**CDC37, Hsp90 co-chaperone Cdc37, Homo sapiens (entries 1 to 291 of 1164)**

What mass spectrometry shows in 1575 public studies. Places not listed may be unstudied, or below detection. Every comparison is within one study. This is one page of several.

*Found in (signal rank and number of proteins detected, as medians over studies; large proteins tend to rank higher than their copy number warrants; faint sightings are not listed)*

  SW1990 cells  #150 of 7000 (1 study)
  tumor pericytes  #140 of 5600 (1 study)
  SK-MEL-2 cells  #160 of 6600 (1 study)
  QH cells  #120 of 3500 (1 study)
  NCI-H1975 cells  #160 of 5500 (2 studies, 150 to 160)
  SK-MEL-147 cells  #190 of 8000 (1 study)
  KM12C cells  #180 of 6800 (1 study)
  MDA-MB-468 cells  #170 of 5600 (5 studies, 77 to 1200)
  lymphoma cell lines  #230 of 9100 (1 study)
  KM12SM cells  #200 of 6700 (1 study)
  lung endothelial cells  #230 of 8500 (1 study)
  mammary epithelial and breast cancer cell lines  #170 of 4300 (1 study)
  brain endothelial cells  #240 of 8500 (1 study)
  HEK293 Flp-In cells  #240 of 8400 (1 study)
  NCI-H838 cells  #150 of 3100 (1 study)
  MFM223 and MDA-MB-231 cells  #220 of 6900 (1 study)
  epithelial cells  #140 of 2900 (1 study)
  kidney endothelial cells  #250 of 8500 (1 study)
  stem cell-derived cerebral organoids  #210 of 5600 (1 study)
  colon cancer cells  #220 of 6100 (1 study)
  KMS-34 cells  #190 of 4700 (1 study)
  mature monocyte-derived dendritic cells (Homo sapiens with human herpesvirus 2)  #180 of 3800 (1 study)
  SEM cells  #260 of 8100 (1 study)
  blood outgrowth endothelial cells  #260 of 8300 (1 study)
  liver endothelial cells  #270 of 8400 (1 study)
  giant cell tumor of bone cells  #250 of 7000 (1 study)
  cholangiocytes  #270 of 7500 (1 study)
  cardiac endothelial cells  #280 of 8400 (1 study)
  monocyte-derived mature dendritic cells (Homo sapiens with Human alphaherpesvirus 2)  #200 of 3900 (1 study)
  HEK293T cells (Homo sapiens with Human immunodeficiency virus 1)  #89 of 800 (1 study)
  SK-N-SH cells (Homo sapiens with Severe acute respiratory syndrome coronavirus 2)  #220 of 4600 (1 study)
  Flp-In 293 cells  #280 of 7700 (1 study)
  U1 cells (Homo sapiens with Human immunodeficiency virus 1)  #260 of 6400 (1 study)
  mature monocyte-derived dendritic cells (Homo sapiens with human herpesvirus 1)  #210 of 3800 (1 study)
  UT-7 cells  #260 of 5900 (1 study)
  HLE-B3 cells  #230 of 4600 (1 study)
  HCT-15 cells  #260 of 5900 (2 studies, 220 to 310)
  A375R cells  #260 of 5600 (1 study)
  imBMEP-A cells  #210 of 3500 (1 study)
  Huh7 xenograft tumor (Homo sapiens with Mus musculus)  #240 of 4400 (1 study)
  aortic endothelial cells  #280 of 6100 (2 studies, 240 to 320)
  AC16 cells (Homo sapiens with Severe acute respiratory syndrome coronavirus 2)  #240 of 4400 (1 study)
  trophoblast stem cells  #280 of 5200 (2 studies, 140 to 410)
  embryoid bodies  #330 of 7200 (1 study)
  dermal lymphatic endothelial cells  #270 of 4600 (1 study)
  NCI-H2030 cells  #290 of 5600 (2 studies, 230 to 350)
  1BR3-hTERT cells  #340 of 7400 (1 study)
  A375 cells  #300 of 5600 (16 studies, middle half 230 to 370)
  H1299 cells  #340 of 7300 (3 studies, 260 to 730)
  luminal progenitor cells  #300 of 5800 (1 study)
  WM239A cells  #340 of 7200 (1 study)
  pericytes (Homo sapiens with Severe acute respiratory syndrome coronavirus 2)  #320 of 6500 (1 study)
  BLM cells  #360 of 7700 (1 study)
  mature monocyte-derived dendritic cells  #250 of 3800 (1 study)
  NB4 cells  #290 of 4900 (2 studies, 260 to 330)
  1321N1 cells  #430 of 11000 (1 study)
  monocyte-derived mature dendritic cells  #260 of 3900 (1 study)
  A1847 cells  #280 of 4400 (1 study)
  HFFF2 cells  #350 of 6700 (1 study)
  pericytes (Homo sapiens with Human immunodeficiency virus 1 with Severe acute respiratory syndrome coronavirus 2)  #350 of 6500 (1 study)
  EA.hy926 cells  #380 of 7900 (2 studies, 360 to 410)
  CD4+ CAR-T cells  #310 of 5100 (1 study)
  monocyte-derived mature dendritic cells (Homo sapiens with Human alphaherpesvirus 1)  #270 of 3900 (1 study)
  RKO cells  #320 of 5200 (9 studies, middle half 260 to 440)
  CHME3 cells  #270 of 3800 (1 study)
  PC-3 and PC-3M cells  #230 of 2600 (1 study)
  HEL92.1.7 cells  #340 of 5800 (1 study)
  HEK293T cells (Homo sapiens with Human immunodeficiency virus 2)  #130 of 820 (1 study)
  NCM460 cells  #170 of 1300 (1 study)
  SW480 and SW620 cells  #270 of 3700 (1 study)
  CD8+ CAR-T cells  #370 of 6400 (1 study)
  dorsolateral prefrontal cortex  #250 of 2800 (1 study)
  hematopoietic stem cells  #280 of 3500 (1 study)
  OECM-1 cells  #380 of 6700 (1 study)
  MEG-01 cells  #400 of 7300 (2 studies, 190 to 610)
  SK-MEL-239 cells  #320 of 4700 (1 study)
  OVCAR-8 cells  #370 of 6000 (3 studies, 240 to 470)
  MelJuSo cells  #340 of 5000 (2 studies, 270 to 410)
  endothelial colony forming cells  #440 of 8300 (1 study)
  SCC13 cells  #320 of 4400 (1 study)
  SKOV3-IP1 cells  #380 of 6300 (1 study)
  MO3.13 cells  #210 of 1800 (4 studies, 200 to 570)
  OCI-AML5 cells  #370 of 5900 (1 study)
  BxPC-3 cells  #280 of 3300 (3 studies, 280 to 550)
  EGI-1 cells  #370 of 5800 (1 study)
  MRC-5 cells (Homo sapiens with Simian adenovirus Y25 with Severe acute respiratory syndrome coronavirus 2)  #380 of 5900 (1 study)
  coronary artery endothelial cells  #310 of 3900 (4 studies, 250 to 530)
  pluripotent stem cells  #380 of 5600 (1 study)
  SNU-475 cells  #160 of 1000 (1 study)
  germinal vesicle oocytes  #400 of 6000 (1 study)
  MV4-11 cells  #410 of 6300 (6 studies, 250 to 620)
  Hs 578T cells  #390 of 5600 (2 studies, 260 to 510)
  Ishikawa cells  #380 of 5400 (2 studies, 350 to 410)
  BT-474 cells  #400 of 5800 (4 studies, 140 to 2100)
  HGEK-16 gingival keratinocytes (Homo sapiens with Aggregatibacter actinomycetemcomitans)  #300 of 3300 (1 study)
  2-cell embryo  #410 of 6100 (1 study)
  MNT-1 cells  #400 of 5800 (2 studies, 130 to 680)
  KM12L4a cells  #400 of 5600 (1 study)
  HCT116 cells  #380 of 5100 (34 studies, middle half 270 to 480)
  HT-1080 cells  #380 of 5000 (5 studies, 160 to 590)
  dermal microvascular endothelial cells  #440 of 6700 (2 studies, 350 to 520)
  THP-1 cells  #360 of 4400 (17 studies, middle half 310 to 510)
  HFFF-TERT fibroblasts  #450 of 6900 (2 studies, 400 to 500)
  SiHa cells (Homo sapiens with Human papillomavirus type 16)  #340 of 3900 (1 study)
  K562 cells  #420 of 6000 (22 studies, middle half 330 to 710)
  OCI-AML3 cells  #360 of 4300 (3 studies, 69 to 720)
  U937 cells  #400 of 5400 (6 studies, 210 to 770)
  LS180 cells  #570 of 11000 (1 study)
  THP-1 macrophages (Homo sapiens with Vaccinia virus)  #460 of 7200 (1 study)
  spleen  #310 of 3200 (1 study)
  HEK293A cells  #360 of 4400 (1 study)
  OKF6/TERT1 cells  #350 of 4100 (1 study)
  OV81.2 cells  #470 of 7200 (1 study)
  HFFF-TERT fibroblasts (Homo sapiens with Vaccinia virus)  #460 of 6900 (2 studies, 440 to 490)
  osteosarcoma cells  #470 of 7100 (1 study)
  SH-SY5Y cells  #470 of 7100 (16 studies, middle half 340 to 670)
  RC-K8 cells  #500 of 7800 (1 study)
  DU145 cells  #440 of 6200 (2 studies, 300 to 590)
  THP-1 macrophages  #360 of 4000 (10 studies, middle half 340 to 400)
  PC-3 cells  #430 of 5800 (10 studies, middle half 330 to 800)
  MD55A3 cells  #500 of 7700 (1 study)
  trophectoderm-like cells  #530 of 8600 (1 study)
  HaCaT cells (Homo sapiens with Human alphaherpesvirus 1)  #430 of 5800 (1 study)
  AC16 cells  #460 of 6500 (2 studies, 250 to 670)
  HEL cells  #430 of 5500 (1 study)
  Kasumi-1 cells  #390 of 4500 (3 studies, 340 to 880)
  LX-2 cells  #500 of 7300 (2 studies, 260 to 740)
  BT-549 cells  #450 of 5900 (4 studies, 280 to 940)
  telencephalic organoids  #460 of 5900 (1 study)
  fibroblasts (Homo sapiens with Murine respirovirus)  #510 of 7300 (1 study)
  BJ-5ta cells  #480 of 6400 (1 study)
  A431/CCKBR cells  #350 of 3500 (1 study)
  293T cells (Homo sapiens with Severe acute respiratory syndrome coronavirus 2)  #520 of 7600 (1 study)
  mesenchymal stem cells  #410 of 4800 (4 studies, 170 to 1600)
  SCC61 cells  #340 of 3300 (1 study)
  iPSC-derived cardiomyocyte differentiation culture  #390 of 4400 (1 study)
  A431 cells  #470 of 6200 (4 studies, 280 to 590)
  NT2 cells  #470 of 6100 (2 studies, 240 to 700)
  iPSC-derived dopaminergic neurons  #570 of 8800 (1 study)
  RPMI-8226 cells  #420 of 4900 (3 studies, 330 to 510)
  osteoblasts  #510 of 7100 (1 study)
  THP-1 cells (Homo sapiens with Mycobacterium marinum)  #340 of 3100 (1 study)
  KYSE-270 cells  #560 of 8300 (1 study)
  DAOY cells  #470 of 5900 (2 studies, 420 to 520)
  HGEK-16 gingival keratinocytes (Homo sapiens with Aggregatibacter aphrophilus with Aggregatibacter actinomycetemcomitans)  #350 of 3300 (1 study)
  SW480 cells  #500 of 6700 (8 studies, middle half 440 to 680)
  testis  #390 of 3900 (2 studies, 370 to 400)
  HK-2 cells (Homo sapiens with Severe acute respiratory syndrome coronavirus 2)  #410 of 4300 (1 study)
  trophectoderm stem cells  #340 of 3000 (1 study)
  monocytes  #340 of 2900 (4 studies, 230 to 800)
  MOLM-13 cells  #480 of 5800 (3 studies, 410 to 700)
  MOLT-4 cells  #470 of 5600 (2 studies, 460 to 480)
  PSN1 cells  #590 of 8900 (1 study)
  BEAS-2B cells  #310 of 2500 (3 studies, 170 to 390)
  placenta barrier model  #520 of 7000 (1 study)
  CD3+ T cells  #350 of 3100 (1 study)
  AML cells  #480 of 5800 (4 studies, 140 to 1000)
  HEK293T cells (Homo sapiens with Severe acute respiratory syndrome coronavirus 2)  #460 of 5200 (1 study)
  coronary artery smooth muscle cells  #380 of 3600 (2 studies, 360 to 400)
  H1975 cells  #350 of 3000 (1 study)
  HUVEC  #500 of 6000 (7 studies, 210 to 1100)
  A-498 cells  #470 of 5300 (2 studies, 460 to 480)
  OVSAHO cells  #450 of 5000 (1 study)
  HAP1 cells  #540 of 7100 (11 studies, middle half 520 to 580)
  umbilical vein endothelial cells  #410 of 4100 (6 studies, 330 to 540)
  valve interstitial cells  #560 of 7600 (1 study)
  OCI-Ly1 cells  #580 of 7900 (1 study)
  GP2d cells  #510 of 6200 (1 study)
  cancer-associated fibroblasts  #530 of 6700 (2 studies, 510 to 560)
  kidney tubular epithelial cells  #630 of 9200 (1 study)
  tumor  #520 of 6200 (1 study)
  SK-MEL-28 cells  #550 of 7000 (2 studies, 400 to 690)
  chronic lymphocytic leukemia cells  #400 of 3800 (3 studies, 390 to 740)
  HMEC-1 cells  #380 of 3300 (1 study)
  SeAx cells  #390 of 3500 (1 study)
  Jurkat cells  #490 of 5600 (19 studies, middle half 370 to 680)
  MIA PaCa-2 cells  #470 of 5000 (12 studies, middle half 440 to 550)
  prostate cancer cells  #560 of 7100 (3 studies, 270 to 1400)
  pancreatic stellate cells  #340 of 2600 (2 studies, 310 to 370)
  CD4+ T cells  #480 of 5200 (4 studies, 370 to 2100)
  SUM159PT cells  #500 of 5600 (6 studies, 260 to 2300)
  pericytes  #540 of 6500 (1 study)
  THP-1 cells (Homo sapiens with Semliki Forest virus)  #470 of 4900 (1 study)
  pancreatic cancer cell lines  #400 of 3500 (1 study)
  LPS141 cells  #540 of 6600 (1 study)
  Huh-7 Lunet cells  #350 of 2700 (1 study)
  MDA-MB-231 cells  #430 of 4100 (40 studies, middle half 310 to 680)
  SK-N-SH cells  #390 of 3300 (1 study)
  CHP-212 cells  #300 of 1900 (1 study)
  Calu-3 cells (Homo sapiens with Severe acute respiratory syndrome coronavirus 2)  #590 of 7400 (4 studies, 570 to 1300)
  cytotrophoblast progenitor cells  #370 of 2900 (1 study)
  SET-2 cells  #520 of 5900 (1 study)
  NALM-6 cells  #620 of 8100 (1 study)
  leukemic stem/progenitor cells  #610 of 7800 (1 study)
  VL-17A cells  #540 of 6100 (1 study)
  COR-L24 cells  #640 of 8500 (1 study)
  DLD-1 cells  #430 of 3800 (9 studies, middle half 330 to 510)
  OCI-AML2 cells  #500 of 5200 (2 studies, 410 to 600)
  OMM2.5 cells  #400 of 3400 (1 study)
  perirhinal cortex  #490 of 4900 (1 study)
  peripheral blood mononuclear cells  #540 of 5900 (5 studies, 410 to 740)
  KG-1a cells  #540 of 6000 (1 study)
  endothelial cells  #360 of 2700 (2 studies, 340 to 380)
  MUTZ-3 cells  #450 of 4200 (1 study)
  T2 cells  #480 of 4700 (1 study)
  SK-N-SH cells (Homo sapiens with West Nile virus)  #400 of 3200 (1 study)
  HGEK-16 gingival keratinocytes (Homo sapiens with Aggregatibacter aphrophilus)  #400 of 3300 (1 study)
  SUP-T1 cells  #360 of 2700 (2 studies, 220 to 510)
  pancreatic ductal adenocarcinoma cells  #270 of 1400 (1 study)
  induced pluripotent stem cells  #590 of 7000 (20 studies, middle half 460 to 1500)
  brain microvascular endothelial cells  #490 of 4900 (5 studies, 290 to 570)
  786-O cells  #290 of 1600 (3 studies, 260 to 340)
  MDA-MB-435 cells  #320 of 2000 (1 study)
  fibroblasts  #540 of 5700 (6 studies, 370 to 1200)
  T-REx-293 cells  #600 of 7100 (2 studies, 580 to 630)
  MRC-5 cells  #430 of 3500 (3 studies, 220 to 600)
  low-grade serous ovarian carcinoma cell lines  #530 of 5500 (1 study)
  Expi293F cells  #420 of 3400 (1 study)
  AML blasts  #550 of 5800 (2 studies, 460 to 630)
  PL-21 cells  #550 of 5700 (1 study)
  92-1 cells  #390 of 2900 (1 study)
  QBI-293 cells  #600 of 7000 (1 study)
  Panc-1 cells  #530 of 5300 (7 studies, 430 to 670)
  HEK293T cells  #500 of 4700 (50 studies, middle half 370 to 680)
  JeKo-1 cells  #540 of 5500 (1 study)
  mesangial cells  #600 of 6800 (1 study)
  EOL-1 cells  #560 of 5900 (1 study)
  IMR-90 cells  #630 of 7500 (1 study)
  double-positive cells  #560 of 5800 (1 study)
  HEK293 cells  #540 of 5300 (54 studies, middle half 390 to 740)
  BeWo b30 cells  #470 of 4000 (1 study)
  RCC4 cells  #590 of 6300 (1 study)
  naive pluripotent stem cells  #490 of 4300 (1 study)
  SaOS-2 cells  #620 of 7000 (1 study)
  CD34+ hematopoietic stem/progenitor cells  #620 of 7000 (1 study)
  TEX cells  #620 of 6800 (1 study)
  neural stem cells  #690 of 8400 (2 studies, 620 to 760)
  T cells  #460 of 3700 (7 studies, 180 to 580)
  HCC1937 cells  #480 of 4100 (1 study)
  hTERT-BJ-5ta fibroblasts  #360 of 2300 (1 study)
  H9 embryonic stem cells  #510 of 4600 (1 study)
  HMy2.C1R cells  #670 of 7700 (1 study)
  AGS cells  #550 of 5300 (3 studies, 520 to 560)
  H460 cells  #530 of 4800 (2 studies, 220 to 840)
  mobilized peripheral blood CD34+ cells  #700 of 8300 (1 study)
  CA1 region of hippocampus  #560 of 5300 (1 study)
  CD4+CCR6+ T cells  #540 of 5000 (1 study)
  liver sinusoidal endothelial cells  #630 of 6800 (1 study)
  HUVEC-CS cells  #590 of 5900 (1 study)
  lymph node perfusate  #300 of 1500 (1 study)
  HepG2 cells  #590 of 5800 (21 studies, middle half 440 to 790)
  SNU-C5 cells (Homo sapiens with Escherichia coli)  #740 of 9100 (1 study)
  MCF7 cells  #500 of 4200 (37 studies, middle half 370 to 600)
  WPMY-1 cells  #430 of 3100 (1 study)
  SK-N-SH cells (Homo sapiens with Japanese encephalitis virus)  #440 of 3200 (1 study)
  tumor-associated macrophages  #530 of 4700 (2 studies, 410 to 660)
  cultured cancer cells  #720 of 8300 (1 study)
  293T cells  #580 of 5400 (2 studies, 540 to 620)
  cultured breast cell line  #660 of 6900 (1 study)
  MCF7 and T47D cells  #680 of 7400 (1 study)
  embryonic stem cells  #660 of 7100 (6 studies, 390 to 1200)
  Ramos cells  #530 of 4500 (5 studies, 390 to 740)
  hESC-derived organoids  #670 of 7200 (1 study)
  H441 cells  #690 of 7600 (3 studies, 360 to 1100)
  regulatory T cells  #440 of 3100 (1 study)
  WI-38 cells  #400 of 2500 (1 study)
  SNU-C5 cells  #710 of 8000 (1 study)
  AMO-1 cells  #500 of 3900 (2 studies, 380 to 630)
  pancreatic neuroendocrine neoplasm  #670 of 7000 (1 study)
  bone marrow mesenchymal stem cells  #510 of 4000 (3 studies, 380 to 820)
  podocytes  #410 of 2700 (2 studies, 220 to 610)
  iPSC-derived astrocytes (Homo sapiens with JC polyomavirus)  #700 of 7600 (1 study)
  pancreatic duct-like organoids  #580 of 5200 (2 studies, 520 to 640)
  Calu-3 cells  #700 of 7400 (2 studies, 570 to 830)
  HGEK-16 gingival keratinocytes  #450 of 3100 (1 study)
  lung adenocarcinoma cells  #610 of 5600 (3 studies, 540 to 1100)
  peripheral blood leukemia cells  #610 of 5600 (3 studies, 510 to 700)
  N/TERT keratinocytes  #560 of 4700 (1 study)
  A673 cells  #630 of 5900 (2 studies, 560 to 700)
  MDA-MB-436 cells  #330 of 1600 (1 study)
  meibomian gland carcinoma cells  #500 of 3800 (1 study)
  A549 cells  #640 of 6200 (32 studies, middle half 580 to 910)
  ECRF24 cells  #470 of 3300 (1 study)
  conventional CD4+ T cells  #450 of 3000 (1 study)
  ARPE-19 cells  #670 of 6600 (2 studies, 550 to 780)
  Merkel cell carcinoma xenograft tumor (Homo sapiens with Mus musculus)  #860 of 11000 (1 study)
  head and neck squamous cell carcinoma tumor  #800 of 9200 (1 study)
  A549-ACE2 cells (Homo sapiens with Severe acute respiratory syndrome coronavirus 2)  #630 of 5700 (3 studies, 340 to 940)
  Huh7 cells (Homo sapiens with SARS coronavirus)  #670 of 6500 (1 study)
  SIG-M5 cells  #640 of 5800 (1 study)
  hTERT RPE-1 cells  #710 of 7100 (3 studies, 550 to 740)